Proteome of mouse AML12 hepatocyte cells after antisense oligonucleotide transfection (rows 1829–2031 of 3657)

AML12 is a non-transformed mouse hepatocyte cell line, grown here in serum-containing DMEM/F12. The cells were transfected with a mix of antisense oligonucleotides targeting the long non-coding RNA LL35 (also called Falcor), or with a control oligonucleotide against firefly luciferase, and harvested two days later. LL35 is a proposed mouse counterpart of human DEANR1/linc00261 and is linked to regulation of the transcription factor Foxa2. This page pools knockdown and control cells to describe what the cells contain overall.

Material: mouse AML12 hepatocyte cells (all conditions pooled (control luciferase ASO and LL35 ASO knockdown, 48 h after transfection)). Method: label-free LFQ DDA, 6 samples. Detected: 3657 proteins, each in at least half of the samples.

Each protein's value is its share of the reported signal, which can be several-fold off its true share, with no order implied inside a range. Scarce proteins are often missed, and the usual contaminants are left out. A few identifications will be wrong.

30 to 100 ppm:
Aamp; Abcc4; Abhd12; Adgre5; Adpgk; Ahctf1; Aldh7a1; Ap1s1; Ap3d1; App; Arfgap1; Asah1; Atad3a; Atp6v0a1; Aup1; Bak1; Bcl2l1; Bcl2l13; Birc6; Cask; Ccz1; Cdh17; Cdk11b; Cdk18; Cebpz; Cenpv; Chd3; Clasp2; Clic4.
Clip1; Clpx; Coasy; Cox7a2l; Cpped1; Cul2; Dbr1; Dcp1a; Dhrs4; Dhrs7b; Dnajc7; Dnttip2; Efl1; Eif1ad; Emc7; Epn1; Esf1; Etfdh; Exosc6; Fhl3; G6pdx; Gabpa; Gdi1; Gemin5; Gfer; Gipc1; Glyr1; Gnaq; Gpkow.
H1-2; Hagh; Hectd1; Hells; Hexa; Hibch; Hsd17b11; Hspa14; Ikbkg; Ints7; Irgd; Isoc2a; Junb; Kras; Krr1; Ldlr; Lims1; Lman2; Mavs; Mdc1; Mlec; Mospd2; Mphosph10; Mpi; Mpp7; Mrps5; Msh6; Mtx1; Myo1e.
Naa25; Nagk; Nbeal2; Ncapd2; Nckap1; Ndufa13; Ndufb3; Ndufb4; Nek7; Nenf; Nhlrc2; Nipsnap2; Nmral1; Nmt2; Noc2l; Noc3l; Nol11; Nudt2; Nup155; Nup188; Nup43; Nvl; Pak4; Pcm1; Pcyox1; Pcyt2; Pgm3; Pkp2; Plaa.
Plbd2; Plod3; Plpbp; Pmpcb; Pola2; Pole3; Pon2; Ppic; Ppie; Ppp4c; Pqbp1; Prkaa1; Prkar2a; Psmb7; Ptpn12; Ptpn23; Ptrh1; Pus7; Rab5a; Rad21; Ralb; Ranbp3; Rap1gds1; Rbbp6; Rfk; Rin1; Rnf2/Ring1; Rpa1; Rpa2.
Rraga; Rwdd1; Scly; Scrib; Scrn2; Sdf2l1; Selenbp1/Selenbp2; Sephs1; Serpinb9b; Sh3glb2; Shoc2; Sipa1l3; Skt; Slc25a1; Slirp; Smad4; Smyd2; Snap23; Spag7; Srp54; Srp72; Srpk1; Srsf9; Stag2; Stard3; Stt3b; Stxbp2; Syap1; Tbcb.
Thoc2; Tmem176b; Tmem41b; Tmtc3; Tnpo2; Tomm34; Tor1aip1; Tpmt; Tpx2; Trappc3; Trappc8; Trip13; Tubg1/Tubg2; Ubap2; Ubqln2; Uhrf1; Uprt; Usp47; Utp14a; Utp4; Wdr12; Wdr36; Xrcc5; Yme1l1; Ythdf2; Zc3h14; Zc3h4; Zpr1; Zwint.